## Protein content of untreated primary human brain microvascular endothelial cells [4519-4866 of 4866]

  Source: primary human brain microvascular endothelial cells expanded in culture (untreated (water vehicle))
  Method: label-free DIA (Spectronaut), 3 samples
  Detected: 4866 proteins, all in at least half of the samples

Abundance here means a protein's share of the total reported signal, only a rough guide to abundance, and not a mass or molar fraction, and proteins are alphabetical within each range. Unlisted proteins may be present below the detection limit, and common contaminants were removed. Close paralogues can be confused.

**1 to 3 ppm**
ABHD11 (sn-1-specific diacylglycerol lipase ABHD11) [Q8NFV4]; ACAD11 (Acyl-CoA dehydrogenase family member 11) [Q709F0]; ACADS (Short-chain specific acyl-CoA dehydrogenase, mitochondrial) [P16219]; ACOX3 (Peroxisomal acyl-coenzyme A oxidase 3) [O15254]; ACTR8 (Actin-related protein 8) [Q9H981]; AFF4 (AF4/FMR2 family member 4) [Q9UHB7]; AGPAT3 (1-acyl-sn-glycerol-3-phosphate acyltransferase gamma) [Q9NRZ7]; AKT2 (RAC-beta serine/threonine-protein kinase) [P31751]; ANKRD50 (Ankyrin repeat domain-containing protein 50) [Q9ULJ7]; AP5B1 (AP-5 complex subunit beta-1) [Q2VPB7]; ASRGL1 (Isoaspartyl peptidase/L-asparaginase) [Q7L266]; ATAT1 (Alpha-tubulin N-acetyltransferase 1) [Q5SQI0]; ATP11A (Phospholipid-transporting ATPase IH) [P98196]; BAG5 (BAG family molecular chaperone regulator 5) [Q9UL15]; BAIAP2 (BAR/IMD domain-containing adapter protein 2) [Q9UQB8]; BDH1 (D-beta-hydroxybutyrate dehydrogenase, mitochondrial) [Q02338]; BECN1 (Beclin-1) [Q14457]; BORCS6 (BLOC-1-related complex subunit 6) [Q96GS4]; BPHL (Serine hydrolase BPHL) [Q86WA6]; C16orf58 [_WWGLSR_.2].
C19orf47 (Uncharacterized protein C19orf47) [Q8N9M1]; C2orf49 (Ashwin) [Q9BVC5]; C2orf76 (UPF0538 protein C2orf76) [Q3KRA6]; C9orf72 (Guanine nucleotide exchange factor C9orf72) [Q96LT7]; CASP4 (Caspase-4) [P49662]; CCDC134 (Coiled-coil domain-containing protein 134) [Q9H6E4]; CDC20 (Cell division cycle protein 20 homolog) [Q12834]; CDK19 (Cyclin-dependent kinase 19) [Q9BWU1]; CDKN2A [_LPVDLAEELGHR_.3]; CHAC2 (Glutathione-specific gamma-glutamylcyclotransferase 2) [Q8WUX2]; CHAF1A (Chromatin assembly factor 1 subunit A) [Q13111]; CHSY1 (Chondroitin sulfate synthase 1) [Q86X52]; CLCN3 (H(+)/Cl(-) exchange transporter 3) [P51790]; CNOT11 (CCR4-NOT transcription complex subunit 11) [Q9UKZ1]; CNOT4 (CCR4-NOT transcription complex subunit 4) [O95628]; COL12A1 (Collagen alpha-1(XII) chain) [Q99715]; COLEC12 (Collectin-12) [Q5KU26]; COMMD7 (COMM domain-containing protein 7) [Q86VX2]; CORO1A (Coronin-1A) [P31146]; CSNK1G1 (Casein kinase I isoform gamma-1) [Q9HCP0].
CTDSPL2 (CTD small phosphatase-like protein 2) [Q05D32]; CYB5R4 (Cytochrome b5 reductase 4) [Q7L1T6]; DAPK1 (Death-associated protein kinase 1) [P53355]; DCAF11 (DDB1- and CUL4-associated factor 11) [Q8TEB1]; DDX59 (Probable ATP-dependent RNA helicase DDX59) [Q5T1V6]; DENND3 (DENN domain-containing protein 3) [A2RUS2]; DGCR14 [_TPLTQDPASITDNLLQLPAR_.3]; DHTKD1 (2-oxoadipate dehydrogenase complex component E1) [Q96HY7]; DHX34 (Probable ATP-dependent RNA helicase DHX34) [Q14147]; DHX40 (Probable ATP-dependent RNA helicase DHX40) [Q8IX18]; DNAJC5 (DnaJ homolog subfamily C member 5) [Q9H3Z4]; DOCK10 (Dedicator of cytokinesis protein 10) [Q96BY6]; DPF3 (Zinc finger protein DPF3) [Q92784]; DUSP12 (Dual specificity protein phosphatase 12) [Q9UNI6]; DYRK1A (Dual specificity tyrosine-phosphorylation-regulated kinase 1A) [Q13627]; EDEM2 (ER degradation-enhancing alpha-mannosidase-like protein 2) [Q9BV94]; EHHADH (Peroxisomal bifunctional enzyme) [Q08426]; ELOA (Elongin-A) [Q14241]; ELP4 (Elongator complex protein 4) [Q96EB1]; EP400 (E1A-binding protein p400) [Q96L91].
ETNK1 (Ethanolamine kinase 1) [Q9HBU6]; ETV6 (Transcription factor ETV6) [P41212]; EVA1B (Protein eva-1 homolog B) [Q9NVM1]; EXTL3 (Exostosin-like 3) [O43909]; F8A1 (40-kDa huntingtin-associated protein) [P23610]; FAM172A [_TGEPFVFNYR_.2]; FAM234A (Protein FAM234A) [Q9H0X4]; FASTKD5 (FAST kinase domain-containing protein 5, mitochondrial) [Q7L8L6]; FN3KRP (Ketosamine-3-kinase) [Q9HA64]; FRA10AC1 (Protein FRA10AC1) [Q70Z53]; FUCA2 (Plasma alpha-L-fucosidase) [Q9BTY2]; GALNS (N-acetylgalactosamine-6-sulfatase) [P34059]; GCC1 (GRIP and coiled-coil domain-containing protein 1) [Q96CN9]; GGH (Gamma-glutamyl hydrolase) [Q92820]; GHDC (GH3 domain-containing protein) [Q8N2G8]; GLUL (Glutamine synthetase) [P15104]; GMIP (GEM-interacting protein) [Q9P107]; GNL3L (Guanine nucleotide-binding protein-like 3-like protein) [Q9NVN8]; GOLGA5 (Golgin subfamily A member 5) [Q8TBA6]; GOSR1 (Golgi SNAP receptor complex member 1) [O95249].
GPATCH8 (G patch domain-containing protein 8) [Q9UKJ3]; GPSM1 (G-protein-signaling modulator 1) [Q86YR5]; GSTA4 (Glutathione S-transferase A4) [O15217]; GSTZ1 (Maleylacetoacetate isomerase) [O43708]; GTF2H1 (General transcription factor IIH subunit 1) [P32780]; GUF1 (Translation factor GUF1, mitochondrial) [Q8N442]; GXYLT1 (Glucoside xylosyltransferase 1) [Q4G148]; HEATR6 (HEAT repeat-containing protein 6) [Q6AI08]; HELLS (Lymphoid-specific helicase) [Q9NRZ9]; HMCES (Abasic site processing protein HMCES) [Q96FZ2]; HMG20A (High mobility group protein 20A) [Q9NP66]; HPS5 (BLOC-2 complex member HPS5) [Q9UPZ3]; HPS6 (BLOC-2 complex member HPS6) [Q86YV9]; HSPA12A (Heat shock 70 kDa protein 12A) [O43301]; HYPK (Huntingtin-interacting protein K) [Q9NX55]; ID3 (DNA-binding protein inhibitor ID-3) [Q02535]; IGF1R (Insulin-like growth factor 1 receptor) [P08069]; IMPACT (Protein IMPACT) [Q9P2X3]; INPP4A (Inositol polyphosphate-4-phosphatase type I A) [Q96PE3]; INPP5A (Inositol polyphosphate-5-phosphatase A) [Q14642].
IPO13 (Importin-13) [O94829]; ITGA4 (Integrin alpha-4) [P13612]; ITGB4 (Integrin beta-4) [P16144]; KATNA1 (Katanin p60 ATPase-containing subunit A1) [O75449]; KATNB1 (Katanin p80 WD40 repeat-containing subunit B1) [Q9BVA0]; KCMF1 (E3 ubiquitin-protein ligase KCMF1) [Q9P0J7]; KCTD3 (BTB/POZ domain-containing protein KCTD3) [Q9Y597]; KHNYN (Protein KHNYN) [O15037]; KIF20A (Kinesin-like protein KIF20A) [O95235]; KIN (DNA/RNA-binding protein KIN17) [O60870]; L3MBTL3 (Lethal(3)malignant brain tumor-like protein 3) [Q96JM7]; LGMN (Legumain) [Q99538]; LIG1 (DNA ligase 1) [P18858]; LNP [_LPEFSFEK_.2]; LRCH4 (Leucine-rich repeat and calponin homology domain-containing protein 4) [O75427]; LRRC8E (Volume-regulated anion channel subunit LRRC8E) [Q6NSJ5]; LTV1 (Protein LTV1 homolog) [Q96GA3]; LYST (Lysosomal-trafficking regulator) [Q99698]; MAFF (Transcription factor MafF) [Q9ULX9]; MAP4K2 (Mitogen-activated protein kinase kinase kinase kinase 2) [Q12851].
MBD3 (Methyl-CpG-binding domain protein 3) [O95983]; MCL1 (Induced myeloid leukemia cell differentiation protein Mcl-1) [Q07820]; METTL14 (N(6)-adenosine-methyltransferase non-catalytic subunit METTL14) [Q9HCE5]; MIA2 (Melanoma inhibitory activity protein 2) [Q96PC5]; MICU2 (Calcium uptake protein 2, mitochondrial) [Q8IYU8]; MID1 (E3 ubiquitin-protein ligase Midline-1) [O15344]; MKL2 [_HGSLGSSIKDEASLPDC[+57]SSSR_.4]; MON1B (Vacuolar fusion protein MON1 homolog B) [Q7L1V2]; MORC2 (ATPase MORC2) [Q9Y6X9]; MORC3 (MORC family CW-type zinc finger protein 3) [Q14149]; MPC2 (Mitochondrial pyruvate carrier 2) [O95563]; MRPS10 (Small ribosomal subunit protein uS10m) [P82664]; MRPS21 (Small ribosomal subunit protein bS21m) [P82921]; MTCL1 (Microtubule cross-linking factor 1) [Q9Y4B5]; MTMR1 (Phosphatidylinositol-3-phosphate phosphatase MTMR1) [Q13613]; MTMR10 (Myotubularin-related protein 10) [Q9NXD2]; NADK (NAD kinase) [O95544]; NAGPA (N-acetylglucosamine-1-phosphodiester alpha-N-acetylglucosaminidase) [Q9UK23]; NARFL [_NIQNLVQR_.2]; NCAPG2 (Condensin-2 complex subunit G2) [Q86XI2].
NCOA4 (Nuclear receptor coactivator 4) [Q13772]; NDC1 (Nucleoporin NDC1) [Q9BTX1]; NDOR1 (NADPH-dependent diflavin oxidoreductase 1) [Q9UHB4]; NFATC3 (Nuclear factor of activated T-cells, cytoplasmic 3) [Q12968]; NFIC (Nuclear factor 1 C-type) [P08651]; NFKBIB (NF-kappa-B inhibitor beta) [Q15653]; NHEJ1 (Non-homologous end-joining factor 1) [Q9H9Q4]; NLRP2 (NACHT, LRR and PYD domains-containing protein 2) [Q9NX02]; NLRX1 (NLR family member X1) [Q86UT6]; NMNAT1 (Nicotinamide/nicotinic acid mononucleotide adenylyltransferase 1) [Q9HAN9]; NOL3 (Nucleolar protein 3) [O60936]; NOM1 (Nucleolar MIF4G domain-containing protein 1) [Q5C9Z4]; NSMCE4A (Non-structural maintenance of chromosomes element 4 homolog A) [Q9NXX6]; NUDT15 (Nucleotide triphosphate diphosphatase NUDT15) [Q9NV35]; NUF2 (Kinetochore protein Nuf2) [Q9BZD4]; NUMBL (Numb-like protein) [Q9Y6R0]; ORC5 (Origin recognition complex subunit 5) [O43913]; PACS2 (Phosphofurin acidic cluster sorting protein 2) [Q86VP3]; PCIF1 (mRNA (2'-O-methyladenosine-N(6)-)-methyltransferase) [Q9H4Z3]; PDK1 ([Pyruvate dehydrogenase (acetyl-transferring)] kinase isozyme 1, mitochondrial) [Q15118].
PDZD8 (PDZ domain-containing protein 8) [Q8NEN9]; PGPEP1 (Pyroglutamyl-peptidase 1) [Q9NXJ5]; PHF3 (PHD finger protein 3) [Q92576]; PHLDA3 (Pleckstrin homology-like domain family A member 3) [Q9Y5J5]; PIK3CA (Phosphatidylinositol 4,5-bisphosphate 3-kinase catalytic subunit alpha isoform) [P42336]; PIP4K2C (Phosphatidylinositol 5-phosphate 4-kinase type-2 gamma) [Q8TBX8]; PIP5K1A (Phosphatidylinositol 4-phosphate 5-kinase type-1 alpha) [Q99755]; PIP5K1C (Phosphatidylinositol 4-phosphate 5-kinase type-1 gamma) [O60331]; PKP4 (Plakophilin-4) [Q99569]; PPP2R5B (Serine/threonine-protein phosphatase 2A 56 kDa regulatory subunit beta isoform) [Q15173]; PPP3R1 (Calcineurin subunit B type 1) [P63098]; PRPF18 (Pre-mRNA-splicing factor 18) [Q99633]; PRRC2B (Protein PRRC2B) [Q5JSZ5]; PSMG3 (Proteasome assembly chaperone 3) [Q9BT73]; PTRH1 (Peptidyl-tRNA hydrolase) [Q86Y79]; QRSL1 (Glutamyl-tRNA(Gln) amidotransferase subunit A, mitochondrial) [Q9H0R6]; RAB30 (Ras-related protein Rab-30) [Q15771]; RAB31 (Ras-related protein Rab-31) [Q13636]; RAD17 (Cell cycle checkpoint protein RAD17) [O75943]; RAD18 (E3 ubiquitin-protein ligase RAD18) [Q9NS91].
RAPGEF2 (Rap guanine nucleotide exchange factor 2) [Q9Y4G8]; RAPGEF6 (Rap guanine nucleotide exchange factor 6) [Q8TEU7]; RASAL2 (Ras GTPase-activating protein nGAP) [Q9UJF2]; RCE1 (CAAX prenyl protease 2) [Q9Y256]; RFX1 (MHC class II regulatory factor RFX1) [P22670]; RIOX2 (Ribosomal oxygenase 2) [Q8IUF8]; RMND5A (E3 ubiquitin-protein transferase RMND5A) [Q9H871]; RND3 (Rho-related GTP-binding protein RhoE) [P61587]; RNF170 (E3 ubiquitin-protein ligase RNF170) [Q96K19]; RPAP2 (Putative RNA polymerase II subunit B1 CTD phosphatase RPAP2) [Q8IXW5]; RPF1 (Ribosome production factor 1) [Q9H9Y2]; RRP36 (Ribosomal RNA processing protein 36 homolog) [Q96EU6]; RXRA (Retinoic acid receptor RXR-alpha) [P19793]; RXRB (Retinoic acid receptor RXR-beta) [P28702]; RYDEN [_DIQAVATSLLPLTEANLR_.3]; SAMD4B (Protein Smaug homolog 2) [Q5PRF9]; SBF1 (Myotubularin-related protein 5) [O95248]; SCAP (Sterol regulatory element-binding protein cleavage-activating protein) [Q12770]; SCLY (Selenocysteine lyase) [Q96I15]; SERINC1 (Serine incorporator 1) [Q9NRX5].
SIL1 (Nucleotide exchange factor SIL1) [Q9H173]; SKA3 (Spindle and kinetochore-associated protein 3) [Q8IX90]; SLC25A17 (Peroxisomal membrane protein PMP34) [O43808]; SLC25A19 (Mitochondrial thiamine pyrophosphate carrier) [Q9HC21]; SLC30A9 (Proton-coupled zinc antiporter SLC30A9, mitochondrial) [Q6PML9]; SLC38A2 (Sodium-coupled neutral amino acid symporter 2) [Q96QD8]; SLC39A10 (Zinc transporter ZIP10) [Q9ULF5]; SMARCAL1 (SWI/SNF-related matrix-associated actin-dependent regulator of chromatin subfamily A-like protein 1) [Q9NZC9]; SMARCD1 (SWI/SNF-related matrix-associated actin-dependent regulator of chromatin subfamily D member 1) [Q96GM5]; SMIM12 (Small integral membrane protein 12) [Q96EX1]; SNRNP27 (U4/U6.U5 small nuclear ribonucleoprotein 27 kDa protein) [Q8WVK2]; SNX8 (Sorting nexin-8) [Q9Y5X2]; SPTBN2 (Spectrin beta chain, non-erythrocytic 2) [O15020]; SQLE (Squalene monooxygenase) [Q14534]; STK11 (Serine/threonine-protein kinase STK11) [Q15831]; STK11IP (Serine/threonine-protein kinase 11-interacting protein) [Q8N1F8]; STK19 [_DAGSWWLAVPGAGR_.2]; SUFU (Suppressor of fused homolog) [Q9UMX1]; SUOX (Sulfite oxidase, mitochondrial) [P51687]; SYDE1 (Rho GTPase-activating protein SYDE1) [Q6ZW31].
SYNJ1 (Synaptojanin-1) [O43426]; TAF10 (Transcription initiation factor TFIID subunit 10) [Q12962]; TAF4 (Transcription initiation factor TFIID subunit 4) [O00268]; TAF6L (TAF6-like RNA polymerase II p300/CBP-associated factor-associated factor 65 kDa subunit 6L) [Q9Y6J9]; TBC1D8B (TBC1 domain family member 8B) [Q0IIM8]; TFE3 (Transcription factor E3) [P19532]; TFPI (Tissue factor pathway inhibitor) [P10646]; THNSL1 (Threonine synthase-like 1) [Q8IYQ7]; TLL2 (Tolloid-like protein 2) [Q9Y6L7]; TMEM63B (Mechanosensitive cation channel TMEM63B) [Q5T3F8]; TNFRSF10D (Tumor necrosis factor receptor superfamily member 10D) [Q9UBN6]; TNIP1 (TNFAIP3-interacting protein 1) [Q15025]; TPBG (Trophoblast glycoprotein) [Q13641]; TPST1 (Protein-tyrosine sulfotransferase 1) [O60507]; TRAPPC11 (Trafficking protein particle complex subunit 11) [Q7Z392]; TRAPPC6B (Trafficking protein particle complex subunit 6B) [Q86SZ2]; TRAPPC8 (Trafficking protein particle complex subunit 8) [Q9Y2L5]; TRAPPC9 (Trafficking protein particle complex subunit 9) [Q96Q05]; TRIM65 (E3 ubiquitin-protein ligase TRIM65) [Q6PJ69]; TRIT1 (tRNA dimethylallyltransferase) [Q9H3H1].
TRMT61A (tRNA (adenine(58)-N(1))-methyltransferase catalytic subunit TRMT61A) [Q96FX7]; TRMU (Mitochondrial tRNA-specific 2-thiouridylase 1) [O75648]; TSPAN15 (Tetraspanin-15) [O95858]; TTC17 (Tetratricopeptide repeat protein 17) [Q96AE7]; TTC21B (Tetratricopeptide repeat protein 21B) [Q7Z4L5]; TTC7B (Tetratricopeptide repeat protein 7B) [Q86TV6]; TTI2 (TELO2-interacting protein 2) [Q6NXR4]; TUBB8 (Tubulin beta-8 chain) [Q3ZCM7]; TUBGCP6 (Gamma-tubulin complex component 6) [Q96RT7]; TXNIP (Thioredoxin-interacting protein) [Q9H3M7]; TYK2 (Non-receptor tyrosine-protein kinase TYK2) [P29597]; UBAP1 (Ubiquitin-associated protein 1) [Q9NZ09]; UBR2 (E3 ubiquitin-protein ligase UBR2) [Q8IWV8]; UTP3 (Something about silencing protein 10) [Q9NQZ2]; UXS1 (UDP-glucuronic acid decarboxylase 1) [Q8NBZ7]; VANGL1 (Vang-like protein 1) [Q8TAA9]; VHL (von Hippel-Lindau disease tumor suppressor) [P40337]; VPS13A (Intermembrane lipid transfer protein VPS13A) [Q96RL7]; WASHC3 (WASH complex subunit 3) [Q9Y3C0]; WDR48 (WD repeat-containing protein 48) [Q8TAF3].
WIPI1 (WD repeat domain phosphoinositide-interacting protein 1) [Q5MNZ9]; WRAP53 (Telomerase Cajal body protein 1) [Q9BUR4]; XYLT2 (Xylosyltransferase 2) [Q9H1B5]; ZC2HC1A (Zinc finger C2HC domain-containing protein 1A) [Q96GY0]; ZC3H13 (Zinc finger CCCH domain-containing protein 13) [Q5T200]; ZC3H7A (Zinc finger CCCH domain-containing protein 7A) [Q8IWR0]; ZCRB1 (Zinc finger CCHC-type and RNA-binding motif-containing protein 1) [Q8TBF4]; ZER1 (Protein zer-1 homolog) [Q7Z7L7]; ZMYND11 (Zinc finger MYND domain-containing protein 11) [Q15326]; ZNF346 (Zinc finger protein 346) [Q9UL40]; ZNF592 (Zinc finger protein 592) [Q92610]; ZNF687 (Zinc finger protein 687) [Q8N1G0]; ZNF787 (Zinc finger protein 787) [Q6DD87]; ZNFX1 (NFX1-type zinc finger-containing protein 1) [Q9P2E3]; ZNHIT2 (Zinc finger HIT domain-containing protein 2) [Q9UHR6].

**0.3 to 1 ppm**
ABI2 (Abl interactor 2) [Q9NYB9]; ADCY6 (Adenylate cyclase type 6) [O43306]; ANKMY2 (Ankyrin repeat and MYND domain-containing protein 2) [Q8IV38]; APBB2 (Amyloid beta precursor protein binding family B member 2) [Q92870]; ARHGEF11 (Rho guanine nucleotide exchange factor 11) [O15085]; ARSA (Arylsulfatase A) [P15289]; ATAD2 (ATPase family AAA domain-containing protein 2) [Q6PL18]; B3GALT6 (Beta-1,3-galactosyltransferase 6) [Q96L58]; BAP1 (Ubiquitin carboxyl-terminal hydrolase BAP1) [Q92560]; BRPF1 (Peregrin) [P55201]; BRWD1 (Bromodomain and WD repeat-containing protein 1) [Q9NSI6]; C1orf50 (Uncharacterized protein C1orf50) [Q9BV19]; C2CD2 (C2 domain-containing protein 2) [Q9Y426]; CALCOCO2 (Calcium-binding and coiled-coil domain-containing protein 2) [Q13137]; CNOT6 (CCR4-NOT transcription complex subunit 6) [Q9ULM6]; COL6A1 (Collagen alpha-1(VI) chain) [P12109]; CROT (Peroxisomal carnitine O-octanoyltransferase) [Q9UKG9]; DAGLB (Diacylglycerol lipase-beta) [Q8NCG7]; DPP8 (Dipeptidyl peptidase 8) [Q6V1X1]; ERCC1 (DNA excision repair protein ERCC-1) [P07992]; ERCC5 (DNA excision repair protein ERCC-5) [P28715]; FAM160A2 [_FLSLIPR_.2].
FANCI (Fanconi anemia group I protein) [Q9NVI1]; GAS6 (Growth arrest-specific protein 6) [Q14393]; GNL2 (Nucleolar GTP-binding protein 2) [Q13823]; GSTCD (Glutathione S-transferase C-terminal domain-containing protein) [Q8NEC7]; GTF2H3 (General transcription factor IIH subunit 3) [Q13889]; HAUS3 (HAUS augmin-like complex subunit 3) [Q68CZ6]; ID1 (DNA-binding protein inhibitor ID-1) [P41134]; IFT81 (Intraflagellar transport protein 81 homolog) [Q8WYA0]; IREB2 (Iron-responsive element-binding protein 2) [P48200]; KIFAP3 (Kinesin-associated protein 3) [Q92845]; LONP2 (Lon protease homolog 2, peroxisomal) [Q86WA8]; LRCH2 (Leucine-rich repeat and calponin homology domain-containing protein 2) [Q5VUJ6]; MAP3K7 (Mitogen-activated protein kinase kinase kinase 7) [O43318]; MASTL (Serine/threonine-protein kinase greatwall) [Q96GX5]; MED21 (Mediator of RNA polymerase II transcription subunit 21) [Q13503]; NCAPD3 (Condensin-2 complex subunit D3) [P42695]; NOA1 (Nitric oxide-associated protein 1) [Q8NC60]; NPHP3 (Nephrocystin-3) [Q7Z494]; PIK3CD (Phosphatidylinositol 4,5-bisphosphate 3-kinase catalytic subunit delta isoform) [O00329]; PKMYT1 (Membrane-associated tyrosine- and threonine-specific cdc2-inhibitory kinase) [Q99640]; PLEKHG4 (Puratrophin-1) [Q58EX7]; PMS1 (PMS1 protein homolog 1) [P54277].
POLR3E (DNA-directed RNA polymerase III subunit RPC5) [Q9NVU0]; RAPGEF1 (Rap guanine nucleotide exchange factor 1) [Q13905]; RNGTT (mRNA-capping enzyme) [O60942]; SDR39U1 (Epimerase family protein SDR39U1) [Q9NRG7]; SLC12A7 (Solute carrier family 12 member 7) [Q9Y666]; SLC2A10 (Solute carrier family 2, facilitated glucose transporter member 10) [O95528]; SORT1 (Sortilin) [Q99523]; SSNA1 (Microtubule nucleation factor SSNA1) [O43805]; STK3 (Serine/threonine-protein kinase 3) [Q13188]; TANGO6 (Transport and Golgi organization protein 6 homolog) [Q9C0B7]; TBC1D2 (TBC1 domain family member 2A) [Q9BYX2]; TCEAL4 (Transcription elongation factor A protein-like 4) [Q96EI5]; THEMIS2 (Protein THEMIS2) [Q5TEJ8]; THSD4 (Thrombospondin type-1 domain-containing protein 4) [Q6ZMP0]; TMEM245 (Transmembrane protein 245) [Q9H330]; TONSL (Tonsoku-like protein) [Q96HA7]; TRMT11 (tRNA (guanine(10)-N(2))-methyltransferase TRMT11) [Q7Z4G4]; UBE3B (Ubiquitin-protein ligase E3B) [Q7Z3V4]; ULK1 (Serine/threonine-protein kinase ULK1) [O75385]; USE1 (Vesicle transport protein USE1) [Q9NZ43]; UXT (Protein UXT) [Q9UBK9]; ZNF622 (Cytoplasmic 60S subunit biogenesis factor ZNF622) [Q969S3].

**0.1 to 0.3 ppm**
ANKRD52 (Serine/threonine-protein phosphatase 6 regulatory ankyrin repeat subunit C) [Q8NB46]; BAZ2B (Bromodomain adjacent to zinc finger domain protein 2B) [Q9UIF8]; CCDC85C (Coiled-coil domain-containing protein 85C) [A6NKD9]; FAM171A1 (Protein FAM171A1) [Q5VUB5]; IFT172 (Intraflagellar transport protein 172 homolog) [Q9UG01]; MTERF3 (Transcription termination factor 3, mitochondrial) [Q96E29]; PHF10 (PHD finger protein 10) [Q8WUB8].